Title: DDX55 ATP-dependent RNA helicase DDX55, Homo sapiens (entries 1 to 217 of 435)

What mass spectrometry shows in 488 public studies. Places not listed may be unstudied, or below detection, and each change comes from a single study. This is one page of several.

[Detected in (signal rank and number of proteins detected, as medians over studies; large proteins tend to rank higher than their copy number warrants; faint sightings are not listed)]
D283 Med cells	no. 1400 of 9600 (1 study)
ovarian tumor	no. 1400 of 8900 (1 study)
lymphoma cell lines	no. 2000 of 9100 (1 study)
KM12L4a cells	no. 1500 of 5600 (1 study)
OVCAR-8 cells	no. 1700 of 6600 (1 study)
293T cells (Homo sapiens with Severe acute respiratory syndrome coronavirus 2)	no. 1900 of 7600 (1 study)
MEL202 R625G-DEG cells	no. 2000 of 7900 (1 study)
NALM-6 cells	no. 2100 of 8100 (1 study)
293T cells	no. 2000 of 7600 (1 study)
KYSE-270 cells	no. 2100 of 8300 (1 study)
Flp-In T-REx 293 cells	no. 2200 of 8300 (1 study)
SU.86.86 cells	no. 2200 of 7900 (1 study)
KCNR cells	no. 2400 of 8700 (1 study)
OCI-Ly1 cells	no. 2300 of 7900 (1 study)
prostate cancer cells	no. 2600 of 9600 (1 study)
fibroblasts (Homo sapiens with Human betaherpesvirus 5)	no. 2200 of 6900 (1 study)
RC-K8 cells	no. 2400 of 7800 (1 study)
KM12 cells	no. 2000 of 5500 (2 studies, 1700 to 2300)
HL-60 cells	no. 2000 of 5700 (3 studies, 1700 to 3000)
colorectal tumor	no. 2700 of 10000 (1 study)
TEX cells	no. 2200 of 6800 (1 study)
HEK293T cells (Homo sapiens with Severe acute respiratory syndrome coronavirus 2)	no. 2000 of 5200 (1 study)
PSN1 cells	no. 2600 of 8900 (1 study)
T-ALL cells	no. 2400 of 7500 (1 study)
Huh7 cells (Homo sapiens with SARS coronavirus)	no. 2200 of 6500 (1 study)
NCI-H1568 cells	no. 2400 of 7200 (1 study)
GSC456 glioblastoma stem cells	no. 2400 of 7000 (1 study)
SK-MEL-239 cells	no. 2000 of 4700 (1 study)
1321N1 cells	no. 3000 of 11000 (1 study)
cancer cell lines	no. 2400 of 6900 (2 studies, 1800 to 3100)
K029A cells	no. 2400 of 6600 (1 study)
urothelial cells	no. 2500 of 7500 (1 study)
LS180 cells	no. 3100 of 11000 (1 study)
cervical squamous cell carcinoma cells	no. 2400 of 6300 (1 study)
A549 cells (Homo sapiens with Influenza A virus)	no. 2700 of 8600 (3 studies, 1900 to 4800)
osteosarcoma cells	no. 2500 of 7100 (1 study)
MCF7 and T47D cells	no. 2600 of 7400 (1 study)
urothelial cells (Homo sapiens with BK polyomavirus)	no. 2600 of 7500 (1 study)
HT-1080 cells	no. 2800 of 8500 (2 studies, 2600 to 3000)
COR-L24 cells	no. 2800 of 8500 (1 study)
mesenchymal stem cells	no. 2400 of 6300 (1 study)
cultured cancer cells	no. 2800 of 8300 (1 study)
A549 cells (Homo sapiens with Simian adenovirus Y25 with Severe acute respiratory syndrome coronavirus 2)	no. 2500 of 6400 (1 study)
NCI-H929 cells	no. 2800 of 8500 (1 study)
AML cells	no. 2400 of 6200 (2 studies, 1900 to 2900)
U1 cells (Homo sapiens with Human immunodeficiency virus 1)	no. 2500 of 6400 (1 study)
Huh7 cells (Homo sapiens with Severe acute respiratory syndrome coronavirus 2)	no. 2400 of 5900 (2 studies, 2000 to 2800)
prostate tumor orthograft (Homo sapiens with Mus musculus)	no. 1700 of 3100 (1 study)
embryonic stem cells	no. 2800 of 8000 (4 studies, 2500 to 5100)
thymus	no. 1700 of 3100 (1 study)
giant cell tumor of bone cells	no. 2600 of 7000 (1 study)
MOLT-4 cells	no. 2400 of 5600 (2 studies, 2000 to 2700)
ES-2 cells	no. 2200 of 4800 (1 study)
Ramos cells	no. 2600 of 6600 (3 studies, 2500 to 2800)
HMC3 cells	no. 2900 of 8200 (1 study)
Calu-3 cells	no. 2800 of 7400 (2 studies, 1700 to 3800)
JeKo-1 cells	no. 2400 of 5500 (1 study)
tumor pericytes	no. 2400 of 5600 (1 study)
A549 cells (Homo sapiens with Human adenovirus C serotype 5)	no. 2400 of 5600 (1 study)
OCI-AML2 cells	no. 2400 of 5200 (2 studies, 1500 to 3200)
ML-2 cells	no. 2500 of 5800 (1 study)
MDA-MB-231 cells	no. 2500 of 5800 (16 studies, middle half 2100 to 3100)
CD4+ T cells	no. 2900 of 7700 (2 studies, 2800 to 3100)
MAST109 cells	no. 3100 of 8700 (1 study)
Mast97 cells	no. 3100 of 8700 (1 study)
OCI cells	no. 1700 of 2600 (1 study)
LM3 cells	no. 2500 of 5300 (1 study)
GP2d cells	no. 2700 of 6200 (1 study)
kidney	no. 2700 of 6400 (1 study)
U937 cells	no. 2500 of 5400 (6 studies, 2200 to 3400)
TIG-3 cells	no. 2800 of 6700 (1 study)
cultured breast cell line	no. 2900 of 6900 (1 study)
SeAx cells	no. 2000 of 3500 (1 study)
IGROV1 cells	no. 2500 of 5200 (1 study)
retinal pigment epithelium	no. 2900 of 7100 (1 study)
HCT116 cells	no. 2700 of 6100 (22 studies, middle half 2300 to 3000)
LNCaP AI cells	no. 2900 of 6700 (1 study)
VCaP cells	no. 2800 of 6300 (2 studies, 2400 to 3100)
bone marrow mesenchymal stem cells	no. 3000 of 7100 (1 study)
MD55A3 cells	no. 3100 of 7700 (1 study)
LM2 cells	no. 3000 of 7400 (1 study)
peripheral blood AML blasts	no. 2600 of 5500 (1 study)
HCCLM3 cells	no. 2700 of 5800 (1 study)
DAOY cells	no. 3000 of 7000 (1 study)
SK-MEL-28 cells	no. 3700 of 11000 (1 study)
JJN-3 cells	no. 3300 of 8400 (1 study)
lung	no. 3600 of 9800 (2 studies, 2500 to 4600)
A673 cells	no. 2900 of 6300 (1 study)
SNU-C5 cells (Homo sapiens with Escherichia coli)	no. 3400 of 9100 (1 study)
LS1034 cells	no. 3200 of 7900 (1 study)
22Rv1 cells	no. 2900 of 6300 (4 studies, 2700 to 4600)
SIG-M5 cells	no. 2800 of 5800 (1 study)
MIA PaCa-2 cells	no. 2800 of 6100 (8 studies, middle half 2600 to 3300)
Huh7 cells (Homo sapiens with MERS coronavirus)	no. 3000 of 6900 (1 study)
pancreatic cancer cells	no. 2900 of 6300 (3 studies, 2700 to 4200)
NB4 cells	no. 2600 of 4900 (2 studies, 2200 to 2900)
renal proximal tubular epithelial cells (Homo sapiens with BK polyomavirus)	no. 3200 of 7500 (1 study)
Calu-3 cells (Homo sapiens with Severe acute respiratory syndrome coronavirus 2)	no. 3200 of 7400 (4 studies, 2000 to 4000)
Kasumi-1 cells	no. 2700 of 5200 (2 studies)
A549-hACE2 cells (Homo sapiens with Severe acute respiratory syndrome coronavirus 2)	no. 3100 of 6700 (1 study)
A549-ACE2 cells (Homo sapiens with Severe acute respiratory syndrome coronavirus 2)	no. 2800 of 5700 (2 studies, 2700 to 3000)
KM12C cells	no. 3100 of 6800 (1 study)
A549-ACE2 cells	no. 2900 of 5700 (2 studies, 2700 to 3000)
A375 cells	no. 3200 of 7100 (6 studies, 2300 to 4600)
glioblastoma cells	no. 3200 of 7200 (1 study)
HEK293T cells	no. 3000 of 6300 (28 studies, middle half 2600 to 3800)
Jurkat cells	no. 3200 of 6800 (11 studies, middle half 2700 to 3400)
A549 cells	no. 3200 of 6900 (19 studies, middle half 2500 to 4100)
renal proximal tubular epithelial cells	no. 3300 of 7500 (1 study)
metastatic pancreatic ductal adenocarcinoma tumor	no. 3200 of 7000 (1 study)
gastric cancer cell lines	no. 3300 of 7500 (1 study)
SCaBER cells	no. 2800 of 5400 (1 study)
low-grade serous ovarian cancer cells	no. 2200 of 3400 (1 study)
A549-hACE2 cells	no. 3200 of 6700 (1 study)
OCI-AML5 cells	no. 3000 of 5900 (1 study)
SNU-C5 cells	no. 3500 of 8000 (1 study)
SUM159PT cells	no. 3000 of 6000 (4 studies, 2500 to 3200)
trophectoderm-like cells	no. 3600 of 8600 (1 study)
MV4-11 cells	no. 3200 of 6700 (5 studies, 2400 to 3600)
HEK293 cells	no. 3300 of 7100 (28 studies, middle half 2800 to 3900)
MelJuSo cells	no. 3200 of 6700 (1 study)
germinal vesicle oocytes	no. 3100 of 6000 (1 study)
MDA-MB-231-LM2 cells	no. 3000 of 5600 (1 study)
JHOC-5 cells	no. 3300 of 6900 (2 studies, 2900 to 3700)
T cells	no. 2500 of 4000 (3 studies, 2300 to 3200)
MKL-1 cells (Homo sapiens with Merkel cell polyomavirus)	no. 2500 of 3900 (1 study)
SEM cells	no. 3600 of 8100 (1 study)
KMS-34 cells	no. 2700 of 4700 (1 study)
NIH:OVCAR-3 cells	no. 2800 of 4900 (1 study)
U2OS cells	no. 3300 of 6700 (11 studies, middle half 3000 to 4200)
Caco-2 cells (Homo sapiens with Severe acute respiratory syndrome coronavirus 2)	no. 2800 of 4900 (3 studies, 2300 to 3100)
KM12SM cells	no. 3300 of 6700 (1 study)
OV231 cells	no. 3400 of 7200 (1 study)
HepG2 cells	no. 3400 of 7200 (15 studies, middle half 3100 to 3900)
AsPC-1 cells	no. 3300 of 6700 (1 study)
Caco-2 cells	no. 3400 of 7100 (2 studies, 2300 to 4600)
HFFF-TERT fibroblasts (Homo sapiens with human cytomegalovirus)	no. 3100 of 5800 (1 study)
EOL-1 cells	no. 3100 of 5900 (1 study)
OE33 cells	no. 2800 of 4600 (2 studies, 2500 to 3100)
Ewing sarcoma xenograft tumors (Homo sapiens with Mus musculus)	no. 3100 of 5600 (1 study)
PLB-985 cells	no. 3200 of 5900 (1 study)
HEL92.1.7 cells	no. 3100 of 5800 (1 study)
UT-7 cells	no. 3200 of 5900 (1 study)
Ishikawa cells	no. 3400 of 6800 (1 study)
blastocyst	no. 3100 of 5800 (1 study)
colorectal cancer organoids	no. 3300 of 6300 (2 studies, 2800 to 3800)
HPAF-II cells	no. 2900 of 4900 (1 study)
Mono-Mac-6 cells	no. 3200 of 6000 (1 study)
CHME3 cells	no. 2500 of 3800 (1 study)
SW480 cells	no. 3800 of 8200 (4 studies, 2900 to 5100)
SK-MEL-147 cells	no. 3700 of 8000 (1 study)
induced pluripotent stem cells	no. 3700 of 7800 (11 studies, middle half 3400 to 4100)
T2 cells	no. 2900 of 4700 (1 study)
OCI-AML3 cells	no. 2800 of 4300 (3 studies, 2200 to 3500)
KG-1 cells	no. 3300 of 6000 (1 study)
OV81.2 cells	no. 3600 of 7200 (1 study)
SW620 cells	no. 3500 of 6800 (3 studies, 2900 to 4000)
melanoma	no. 3600 of 7300 (1 study)
MCF-7 cells	no. 3600 of 7400 (13 studies, middle half 2800 to 4000)
HAP1 cells	no. 3600 of 7100 (9 studies, middle half 2400 to 4000)
PANC-1 cells	no. 3600 of 7200 (4 studies, 2800 to 4100)
DU145 cells	no. 3300 of 6200 (2 studies, 2300 to 4400)
HMy2.C1R cells	no. 3700 of 7700 (1 study)
CD34+ bone marrow cells	no. 2700 of 4100 (1 study)
BT-549 cells	no. 3700 of 7500 (1 study)
luminal progenitor cells	no. 3300 of 5800 (1 study)
T24 cells	no. 3800 of 7700 (2 studies, 2900 to 4600)
HepAD38 cells	no. 2800 of 4400 (1 study)
mobilized peripheral blood CD34+ cells	no. 3900 of 8300 (1 study)
ME-1 cells	no. 3300 of 5800 (1 study)
T-REx-293 cells	no. 4100 of 8900 (1 study)
peripheral blood mononuclear cells	no. 3200 of 5500 (2 studies, 2900 to 3500)
RKO cells	no. 3600 of 7000 (5 studies, 1800 to 3700)
embryoid bodies	no. 3700 of 7200 (1 study)
fibroblasts	no. 3700 of 7300 (3 studies, 3600 to 5000)
peripheral blood leukemia cells	no. 3300 of 5600 (3 studies, 2600 to 3400)
T47D cells	no. 3300 of 5900 (3 studies, 2700 to 4100)
HaCaT cells	no. 4000 of 8400 (3 studies, 3800 to 5500)
DLD-1 cells	no. 3800 of 7800 (4 studies, 3100 to 4200)
UM-UC-3 cells	no. 3100 of 5200 (1 study)
pluripotent stem cells	no. 3300 of 5600 (1 study)
WM239A cells	no. 3700 of 7200 (1 study)
A375R cells	no. 3300 of 5600 (1 study)
Flp-In 293 cells	no. 3800 of 7700 (1 study)
HT-29 cells	no. 4000 of 8300 (4 studies, 1500 to 5000)
OPM-2 cells	no. 4000 of 8100 (1 study)
BE(2)-C cells	no. 3800 of 7400 (1 study)
AML blasts	no. 3300 of 5800 (2 studies, 3200 to 3500)
SNU-423 cells	no. 3600 of 6600 (1 study)
KBM-7 cells	no. 3800 of 7500 (1 study)
OECM-1 cells	no. 3600 of 6700 (1 study)
K562 cells	no. 3700 of 7000 (15 studies, middle half 2700 to 4100)
glioma stem cells	no. 4100 of 8500 (2 studies, 3900 to 4300)
memory T cells	no. 3300 of 5500 (1 study)
MM6 cells	no. 3400 of 5900 (1 study)
PL-21 cells	no. 3400 of 5700 (1 study)
SK-N-BE(2)-C cells	no. 3100 of 4700 (1 study)
KG-1a cells	no. 3500 of 6000 (1 study)
SK-N-BE(2) cells	no. 3700 of 6600 (2 studies, 3600 to 3700)
SK-MEL-2 cells	no. 3700 of 6600 (1 study)
HUVEC-CS cells	no. 3500 of 5900 (1 study)
THP-1 cells (Homo sapiens with Semliki Forest virus)	no. 3200 of 4900 (1 study)
HEK293 Flp-In cells	no. 4200 of 8400 (1 study)
neural progenitor cells	no. 3900 of 7300 (3 studies, 3900 to 5000)
leukemic stem/progenitor cells	no. 4100 of 7800 (1 study)
SET-2 cells	no. 3600 of 5900 (1 study)
LS174T cells	no. 3600 of 6000 (1 study)
Hep3B2.1-7 cells	no. 3800 of 6600 (1 study)
NT2-D1 cells	no. 3200 of 4800 (1 study)
A431 cells	no. 4200 of 8000 (2 studies, 3800 to 4500)
HEL cells	no. 3500 of 5500 (1 study)
osteoblasts	no. 3900 of 7100 (1 study)
naive T cells	no. 3400 of 5400 (1 study)
SH-SY5Y cells	no. 4300 of 8600 (8 studies, middle half 2700 to 4700)
SK-BR-3 cells	no. 3500 of 5600 (1 study)
MCF10A cells	no. 4000 of 7200 (5 studies, 2800 to 4400)
H441 cells	no. 4100 of 7600 (1 study)